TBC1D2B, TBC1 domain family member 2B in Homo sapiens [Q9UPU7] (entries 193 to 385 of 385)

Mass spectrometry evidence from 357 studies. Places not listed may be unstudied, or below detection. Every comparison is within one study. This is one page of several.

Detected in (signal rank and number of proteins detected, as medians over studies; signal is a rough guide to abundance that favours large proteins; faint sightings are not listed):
• liver sinusoidal endothelial cells  no. 4200 of 6800 (1 study)
• VCaP cells  no. 4300 of 7100 (1 study)
• Mono-Mac-6 cells  no. 4000 of 6000 (1 study)
• HUVEC  no. 4500 of 7500 (4 studies, 4000 to 5200)
• OCI-AML5 cells  no. 4000 of 5900 (1 study)
• HUVEC-CS cells  no. 4000 of 5900 (1 study)
• microglia  no. 4400 of 7200 (1 study)
• liver endothelial cells  no. 4800 of 8400 (1 study)
• HCT116 cells  no. 4900 of 9000 (3 studies, 4700 to 5800)
• soleus muscle  no. 3900 of 5800 (1 study)
• kidney endothelial cells  no. 4800 of 8500 (1 study)
• H441 cells  no. 4600 of 7700 (2 studies, 4400 to 4700)
• MCF10A cells  no. 4500 of 7400 (3 studies, 2600 to 5500)
• granulosa cells  no. 3900 of 5700 (1 study)
• A375 cells  no. 4800 of 8600 (2 studies, 4800 to 4900)
• LP-1 cells  no. 4700 of 8100 (1 study)
• organotypic epidermis  no. 4300 of 6700 (1 study)
• NALM-6 cells  no. 4800 of 8100 (1 study)
• HPAC cells  no. 4100 of 6100 (1 study)
• pericytes (Homo sapiens with Severe acute respiratory syndrome coronavirus 2)  no. 4200 of 6500 (1 study)
• pericytes (Homo sapiens with Human immunodeficiency virus 1 with Severe acute respiratory syndrome coronavirus 2)  no. 4200 of 6500 (1 study)
• EBC-1 cells  no. 4400 of 7100 (1 study)
• lung endothelial cells  no. 4900 of 8500 (1 study)
• fibroblasts (Homo sapiens with human cytomegalovirus)  no. 4300 of 6600 (1 study)
• 1321N1 cells  no. 5500 of 11000 (1 study)
• bone marrow mesenchymal stromal cells  no. 4000 of 5800 (1 study)
• HaCaT cells  no. 4900 of 8400 (3 studies, 3200 to 5400)
• OCI-AML2 cells  no. 4200 of 6100 (1 study)
• cardiac endothelial cells  no. 4900 of 8400 (1 study)
• brain endothelial cells  no. 4900 of 8500 (1 study)
• A-498 cells  no. 4600 of 7400 (1 study)
• induced pluripotent stem cells  no. 4600 of 7200 (3 studies, 4600 to 5400)
• colorectal cancer organoids  no. 4300 of 6400 (1 study)
• aortic endothelial cells  no. 5000 of 8600 (1 study)
• MCF7 and T47D cells  no. 4700 of 7400 (1 study)
• breast tumor  no. 4500 of 6700 (1 study)
• A549 cells  no. 4700 of 7500 (10 studies, middle half 4100 to 5300)
• SH-SY5Y cells  no. 5200 of 9000 (6 studies, 2600 to 6000)
• Flp-In T-REx 293 cells  no. 5000 of 8300 (1 study)
• THP-1 macrophages (Homo sapiens with Vaccinia virus)  no. 4700 of 7200 (1 study)
• tumor  no. 4300 of 6200 (1 study)
• colorectal tumor  no. 4900 of 8000 (2 studies, 4200 to 5700)
• SW480 cells  no. 5000 of 8200 (4 studies, 4300 to 5600)
• RCC4 cells  no. 4400 of 6300 (1 study)
• LS180 cells  no. 5800 of 11000 (1 study)
• OVCAR-3 cells  no. 5200 of 8700 (2 studies, 3800 to 6600)
• SK-N-BE(2) cells  no. 4900 of 7600 (1 study)
• A431 cells  no. 5000 of 8000 (2 studies, 4800 to 5200)
• HAP1 cells  no. 4800 of 7400 (6 studies, 2600 to 6300)
• SaOS-2 cells  no. 4700 of 7000 (1 study)
• iPSC-derived macrophages  no. 5400 of 9100 (1 study)
• iPSC-derived astrocytes (Homo sapiens with JC polyomavirus)  no. 4900 of 7600 (1 study)
• Huh7 cells (Homo sapiens with MERS coronavirus)  no. 4700 of 6900 (1 study)
• SEM cells  no. 5100 of 8100 (1 study)
• HT-29 cells  no. 5400 of 9100 (3 studies, 3800 to 5700)
• Huh7 cells  no. 5300 of 8600 (4 studies, 4500 to 6800)
• PC-3 cells  no. 5400 of 9000 (1 study)
• HMy2.C1R cells  no. 5100 of 7700 (1 study)
• HepG2 cells  no. 5300 of 8200 (5 studies, 580 to 6100)
• SW1990 cells  no. 4900 of 7000 (1 study)
• embryoid bodies  no. 5000 of 7200 (1 study)
• OPM-2 cells  no. 5300 of 8100 (1 study)
• embryonic stem cells  no. 5700 of 9300 (2 studies, 5300 to 6100)
• Mast97 cells  no. 5600 of 8700 (1 study)
• T-REx-293 cells  no. 5700 of 8900 (1 study)
• HMC3 cells  no. 5500 of 8200 (1 study)
• MAST109 cells  no. 5700 of 8700 (1 study)
• prostate cancer cells  no. 6100 of 9600 (1 study)
• KCNR cells  no. 5800 of 8700 (1 study)
• Merkel cell carcinoma xenograft tumor (Homo sapiens with Mus musculus)  no. 6400 of 11000 (1 study)
• SW1463 cells  no. 5900 of 8600 (1 study)

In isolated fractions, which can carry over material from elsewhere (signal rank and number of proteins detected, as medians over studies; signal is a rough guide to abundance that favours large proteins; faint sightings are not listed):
• brain microvascular endothelial cells, extracellular vesicles  no. 400 of 2900 (1 study)
• RT4 cells, amyloid fraction  no. 340 of 1300 (1 study)
• fibroblasts, cytosol  no. 1100 of 6100 (1 study)
• fibroblasts, cytosol (Homo sapiens with Murine respirovirus)  no. 1300 of 5900 (1 study)

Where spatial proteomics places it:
• cytosol (UniProt gives early endosome)  U2OS cells, NCI-H1568 cells, HEK293 cells, SGBS adipocytes

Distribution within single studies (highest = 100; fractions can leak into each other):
• thyroid cancer cells 100, pleura cancer cell lines 71, soft tissue cancer cell lines 51, kidney cancer cell lines 49, down to ovary cancer cell lines 31
• BT-20 cells 100, SUM149PT cells 91, HCC38 cells 73, HCC1143 cells 71, down to CAL-51 cells 50
• hepatic stellate cells 100, Kupffer cells 48, liver sinusoidal endothelial cells 35, hepatocytes 4
• foreskin fibroblasts 100, induced pluripotent stem cells 23, embryoid bodies 19
• foreskin fibroblasts 100, embryonic stem cells 41, embryoid bodies 31
• foreskin fibroblasts 100, embryonic stem cells 46, embryoid bodies 45
• SK-MEL-3 cells 100, SK-MEL-1 cells 99, G-361 cells 67, RPMI-7951 cells 62, down to SH-4 cells 29
• TALL-104 cells 100, ALL-PO cells 55, COG-LL-356h cells 47, CCRF-CEM cells 47, down to NALM-16 cells 13
• COR-L24 cells 100, KYSE-270 cells 24, SU.86.86 cells 23, TT cells 21
• iPSC-derived endothelial cells 100, HUVEC 67, induced pluripotent stem cells 23
• U2OS cells 100, RPE1 cells 97, HEK293T cells 72, HCT116 cells 44
• LPS141 cells 100, A431 cells 47, NCI-H2030 cells 31, Jurkat cells 31, down to K562 cells 14

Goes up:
• human A549 lung adenocarcinoma cells; dexamethasone (1 µM, 48 h) vs untreated: 2.1× (n=4)
• primary B cells isolated from human peripheral blood and cultured; EBV infection (7 days) vs uninfected: 1.6× (n=3)
• primary B cells isolated from human peripheral blood and cultured; EBV infection (14 days) vs uninfected: 2× (n=3)
• primary B cells isolated from human peripheral blood and cultured; EBV infection (28 days) vs uninfected: 2.1× (n=3)
• human Caco-2 cells; TNFa-mix vs untreated: 1.8× (n=6)
• human Calu-3 cells; SARS-CoV-2 infection (24 h) vs mock: 1.3× (n=3)
• colorectal carcinoma tissue vs colorectal adenoma tissue; colorectal cancer vs adenoma: 1.9× (n=30)
• cultured human cells (FamB set); Torin plus CK2 inhibitor vs Torin alone: 1.3× (n=4)
• human HCCLM3 hepatocellular carcinoma cells; TGFB1 (10 ng/mL, 48 h) vs untreated: 2.5× (n=3)
• human HEK293T cells; chronic heat stress 39 °C for 4 days vs 37 °C, Hsp90β knockout: 2× (n=3)
• CD34-positive hematopoietic stem cells from mobilized peripheral blood of healthy donors, expanded in vitro; 14 days on 3D PDMS scaffolds vs day 0: 1.6× (n=4)
• proliferative early-passage human IMR90 lung fibroblasts; serum starvation (0.01% FBS, 1 day) vs complete medium: 1.5× (n=3)
• H9 human embryonic stem cells differentiating into induced neurons by NGN2 induction; day 1 vs day 0 of neuronal differentiation: 2.4× (n=2)
• H9 human embryonic stem cells differentiating into induced neurons by NGN2 induction; day 2 vs day 0 of neuronal differentiation: 3.9× (n=2)
• H9 human embryonic stem cells differentiating into induced neurons by NGN2 induction; day 4 vs day 0 of neuronal differentiation: 3.5× (n=2)
• H9 human embryonic stem cells differentiating into induced neurons by NGN2 induction; day 6 vs day 0 of neuronal differentiation: 2.9× (n=2); this study has 3 more such comparisons
• human iPSC-derived cells carrying doxycycline-inducible NGN2, cultured feeder-free; day 7 of neuronal induction vs undifferentiated iPSCs: 1.9× (n=3)
• human iPSC-derived cells carrying doxycycline-inducible NGN2, cultured feeder-free; day 14 of neuronal induction vs undifferentiated iPSCs: 1.7× (n=3)
• human iPSC-derived endothelial cells vs human induced pluripotent stem cells; iPSC-derived endothelial cells (day 21) vs undifferentiated iPSCs: 4.4× (n=3)
• human induced pluripotent stem cells differentiated into keratinocytes in culture; passage 0 vs day 17 of differentiation: 1.8× (n=5)
• human KOLF2.1J iPSCs differentiated into neurons in culture; day 3 of neuronal differentiation vs undifferentiated iPSCs: 3.9× (n=5)
• human JMSU1 bladder cancer cells; erdafitinib-resistant vs parental: 1.7× (n=3)
• liver tissue from patients with hepatocellular carcinoma; hepatocellular carcinoma tumor vs adjacent non-tumor tissue: 2.3× (n=124)
• human MCF10A cells; TGF-β1 (10 days) vs untreated: 1.4× (n=2)
• human MCF-7 breast cancer cells FACS-sorted from 3D spheroids; co-culture with neural progenitor cells vs spheroids alone: 1.4× (n=4)
• human MDA-MB-231 triple-negative breast cancer cells; radioresistant vs parental (radiosensitive): 2.2× (n=3)
• human high-grade serous ovarian cancer cells; BCL2 inhibitor (72 h) vs DMSO: 3.5× (n=3)
• human ReNcell neural stem cells differentiated into neurons; day 8 vs day 0 of neuronal induction, 2D culture: 1.8× (n=2)
• human RPE1 cells arrested in G1 with palbociclib; palbociclib 6 days vs 2 days: 1.4× (n=3)
• human SKOV3-IP1 ovarian cancer cells; 500 nM decitabine vs untreated: 2.6× (n=3)
• in vitro stimulated primary human T cells; chronic vs acute stimulation at day 6: 7.6× (n=3)
• PMA-differentiated human THP-1 macrophages; M1-like polarization (IFN-gamma + LPS) vs M0 macrophages: 1.5× (n=3)

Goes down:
• primary human brain astrocytes cultured from healthy cortical tissue; HIV-1 and SARS-CoV-2 co-infection vs mock: 1.3× (n=3)
• primary B cells isolated from human peripheral blood and cultured; EBV infection (2 days) vs uninfected: 1.4× (n=3)
• primary human coronary artery endothelial cells cultured for 7 days; 1% O2 vs 20% O2 for 7 days: 1.5× (n=5)
• 10-week cortical organoids differentiated from human induced pluripotent stem cells vs human induced pluripotent stem cells (UCLiOO017-A-1 line); cortical organoids (IDMA medium) vs undifferentiated iPSCs: quantified only in iPSC (n=3)
• adipocytes differentiated in culture from stromal vascular fraction cells of human subcutaneous adipose tissue; rosiglitazone vs solvent control: 1.5× (n=7)
• embryoid bodies differentiated from human H9 embryonic stem cells vs human H9 embryonic stem cells; embryoid body differentiation vs undifferentiated stem cells: 1.3× (n=3)
• human HCT-116 colon cancer cells; CB039 (24 h) vs DMSO: 1.5× (n=4)
• human HMC3 microglial cells; narciclasine (24 h) vs DMSO: 1.5× (n=3)
• proliferative early-passage human IMR90 lung fibroblasts; DMAG-17 (3 days) vs untreated: 1.8× (n=3)
• human induced pluripotent stem cells 201B7 vs human dermal fibroblasts HDF1388 in culture; iPSC 201B7 vs parental dermal fibroblasts: 9.6× (n=3)
• laser-microdissected inner epidermis (excluding stratum corneum) of human skin biopsies; lesional psoriasis skin vs healthy control skin: 2.5× (n=8)
• human KOLF2.1J iPSCs differentiated into neurons in culture; day 28 of neuronal differentiation vs undifferentiated iPSCs: 1.5× (n=5)
• human Ff-I01 iPSCs differentiated into hepatocyte-like cells in 2D culture; day 7 of differentiation vs day 0 iPSCs: 1.9× (n=3)
• human Ff-I01 iPSCs differentiated into hepatocyte-like cells in 2D culture; day 9 of differentiation vs day 0 iPSCs: 1.8× (n=3)
• human Ff-I01 iPSCs differentiated into hepatocyte-like cells in 2D culture; day 11 of differentiation vs day 0 iPSCs: 2.4× (n=3)
• human Ff-I01 iPSCs differentiated into hepatocyte-like cells in 2D culture; day 13 of differentiation vs day 0 iPSCs: 2× (n=3)
• human K029A melanoma cells; chronic BRAF-inhibitor resistant vs parental, both DMSO-treated: 1.8× (n=3)
• immortalized human KM155C25 skeletal muscle satellite cells; differentiation day 4 (96 h) vs proliferating myoblasts (day -1): 1.3× (n=3)
• human SKBR3 cells; 10-fold excess cysteine vs complete medium (24 h): 1.6× (n=3)
• PMA-differentiated human THP-1 macrophages vs human THP-1 cells; PMA-differentiated M0 macrophages vs undifferentiated THP-1 monocytes: 2.2× (n=3)
• human UM-Chor1 chordoma cells expressing Cas9; TBXT-inhibiting DARPin D4 vs control DARPin E3_5, both with IGFBP3 knockout: 1.5× (n=3)
• tissue-engineered human veins; reconditioning with whole blood vs decellularized: 1.5× (n=15)

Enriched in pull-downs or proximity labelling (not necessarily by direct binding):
• streptavidin pull-downs from human A2780 ovarian cancer cells expressing mycBirA*; mycBirA*-Rab11a vs mycBirA* alone: quantified only in Rab11a (n=4)
• streptavidin pull-downs from human A2780 ovarian cancer cells expressing mycBirA*; mycBirA*-Rab25 vs mycBirA* alone: quantified only in Rab25 (n=4)
• streptavidin pull-downs of biotinylated proteins from human HEK293 DPP9 knockout Flp-In T-REx cells; HA-miniTurboID-DPP9 S730A pull-down vs cells without bait, both with thapsigargin: quantified only in mTB-DPP9 S730A bait (n=2)
• anti-HA pull-downs from human HEK293T cells; HA-GABARAP-L2 WT pull-down vs HA-only control: quantified only in GABARAP-L2 WT (n=3)
• anti-HA pull-downs from human HEK293T cells; HA-GABARAP-L2 S87/88A pull-down vs HA-only control: quantified only in S87/88A (n=3)
• anti-HA pull-downs from human HEK293T cells; HA-GABARAP-L2 S87/88D pull-down vs HA-only control: quantified only in S87/88D (n=3)
• anti-FLAG pull-downs from human HEK293T cells; FLAG-GABARAPL1 pull-down vs control: quantified only in GABARAPL1 WT (n=2)
• streptavidin pull-downs from human HEK293T (Flp-In T-REx 293) cells with tetracycline-induced expression of the biotin ligase BirA*, grown with biotin; PSMA4-BirA* pull-down vs BirA* alone: 2.6× (n=4)
• streptavidin pull-downs from human HEK293T (Flp-In T-REx 293) cells with tetracycline-induced expression of the biotin ligase BirA*, grown with biotin; PSMC2-BirA* pull-down vs BirA* alone: 6.1× (n=4)
• BioID1 streptavidin pull-downs from human HEK293T cells; BioID1-LRRK2 pull-down vs BioID1 tag alone: 3.3× (n=8)
• miniTurbo streptavidin pull-downs from human HEK293T cells; miniTurbo-LRRK2 pull-down vs miniTurbo tag alone: 7.8× (n=8)
• anti-GFP pull-downs from human MCF-7 cells expressing doxycycline-induced GFP-tagged proteins; GFP-GABARAPL2 pull-down vs GFP-3xFLAG alone: quantified only in GABARAPL2 (n=4)
• streptavidin pull-downs from human NB4 promyelocytic leukemia cells differentiated with ATRA for 7 days; BirA-KINDLIN3 vs wild type, both with biotin: 8.2× (n=3)
• streptavidin pull-downs from VPS37A knockout human U-2 OS cells expressing FLAG-APEX2, starved for 90 min; APEX2-LC3B pull-down vs APEX2 alone: quantified only in APEX2-LC3B (n=3)
• APEX2 proximity-labelling streptavidin pull-downs from human U2OS Flp-In T-REx cells expressing mitochondria-anchored FRB-FIS1; APEX2-ULK1 wild type vs APEX2 alone, both tethered to mitochondria: 3.3× (n=3)

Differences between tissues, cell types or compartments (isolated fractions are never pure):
• Homo sapiens CD4+ T cells; nucleus vs cytosol, resting cells: 3.9× lower (n=3)
• Homo sapiens CD4+ T cells; membrane/organelle fraction vs cytosol, resting cells: 1.9× lower (n=3)
• Homo sapiens; fibroblasts vs iPSCs: 4.4× higher (n=3)
• Homo sapiens; foreskin fibroblasts vs H9 embryonic stem cells: 2.4× higher (n=3)
• Homo sapiens; foreskin fibroblasts vs HS980 embryonic stem cells: 2.2× higher (n=3)
• Homo sapiens; immortalized HCMEC/D3 cells vs primary HBMVEC: 1.6× lower (n=3)
• Homo sapiens; hepatic stellate cells vs hepatocytes: 17× higher (n=3)
• Homo sapiens; HT-29 cells vs iPSCs: 1.9× higher (n=3)
• Homo sapiens; stroma vs tumor epithelium: 3.5× higher (n=15)
• Homo sapiens; RKO cells vs iPSCs: 1.9× higher (n=3)
• Homo sapiens; fibroblast-like synoviocytes vs mesenchymal stromal cells: 2.6× higher (n=5)
• Homo sapiens; whole adipose tissue vs stromal vascular fraction: 1.6× lower (n=7)

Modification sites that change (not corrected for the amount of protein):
• S155 phosphorylation (Q9UPU7): human MIA PaCa-2 cells; 10% serum (10 min) vs untreated: 18× lower (n=4)
• S155 phosphorylation (Q9UPU7): human RPE1 epithelial cells; DYRK1B-SFB overexpression (doxycycline, 36 h) vs DYRK1B control line: 2.4× higher (n=2)
• S316 phosphorylation (Q9UPU7): human HaCaT cells; 10% serum (10 min) vs untreated: 1.6× lower (n=4)
• S316 phosphorylation (Q9UPU7): human HepG2 cells; 10% serum (10 min) vs untreated: 3× higher (n=4)
• S316 phosphorylation (Q9UPU7): human ML-1 cells; 10% serum (10 min) vs untreated: 1.6× higher (n=4)
• S317 phosphorylation (Q9UPU7): human OVCAR5 ovarian cancer cells; cisplatin for 24 h vs untreated, V5 control cells: 1.8× higher (n=4)
• S317 phosphorylation (Q9UPU7): human OVCAR5 ovarian cancer cells; cisplatin for 24 h vs untreated, V5-CT45 cells: 2.2× higher (n=4)
• S317 phosphorylation (Q9UPU7): human retinal pigment epithelial cells; okadaic acid vs untreated: 1.7× higher (n=3)
• S473 phosphorylation (Q9UPU7): human BL-2 Burkitt lymphoma cells; 30 min anti-IgM stimulation vs unstimulated, both with DMSO solvent: 1.4× higher (n=2)
• S473 phosphorylation (Q9UPU7): human BT-474 cells; 10% serum (10 min) vs untreated: 3× higher (n=4)
• S473 phosphorylation (Q9UPU7): human cardiac myocytes (HCM) in culture; 10% serum (10 min) vs untreated: 3.7× higher (n=4)
• S473 phosphorylation (Q9UPU7): human DLD-1 cells; 10% serum (10 min) vs untreated: 7.1× higher (n=4)
• S473 phosphorylation (Q9UPU7): human HaCaT cells; 10% serum (10 min) vs untreated: 5.2× higher (n=4)
• S473 phosphorylation (Q9UPU7): human ML-1 cells; 10% serum (10 min) vs untreated: 4.5× higher (n=4)
• S949 phosphorylation (Q9UPU7): human foreskin fibroblast HFF-1 cells; monkeypox virus infection (24 h) vs mock: 1.6× higher (n=5)
• S957 phosphorylation (Q9UPU7): human retinal pigment epithelial cells; okadaic acid vs untreated: 1.4× lower (n=3)
• S957 phosphorylation (Q9UPU7): human RPE-1 retinal pigment epithelial cells; DYRK1A(WT)-SFB overexpression vs parental: 1.5× higher (n=4)
• S957 phosphorylation (Q9UPU7): human RPE-1 retinal pigment epithelial cells; kinase-dead DYRK1A(K188R)-SFB vs wild-type DYRK1A-SFB overexpression: 1.4× lower (n=4)
• S957 phosphorylation (Q9UPU7): human U251 glioblastoma cells carrying doxycycline-inducible shRNA; DYRK1A knockdown (doxycycline 72 h) vs same cells without doxycycline: 1.8× lower (n=4)
• S957 phosphorylation (Q9UPU7): human U2OS cells; SP600125 (10 µM, 48 h) vs DMSO: 1.5× higher (n=3)
• T154 phosphorylation (Q9UPU7): human RPE1 epithelial cells; DYRK1B-SFB overexpression (doxycycline, 36 h) vs DYRK1B control line: 1.7× higher (n=2)
• T277 phosphorylation (Q9UPU7): human retinal pigment epithelial cells; USP7 inhibitor (2 h) vs untreated: 2.9× higher (n=3)
• T277 phosphorylation (Q9UPU7): human retinal pigment epithelial cells; USP7 inhibitor (4 h) vs untreated: 3.6× higher (n=2)
• T277 phosphorylation (Q9UPU7): human retinal pigment epithelial cells; okadaic acid vs untreated: 2× higher (n=3)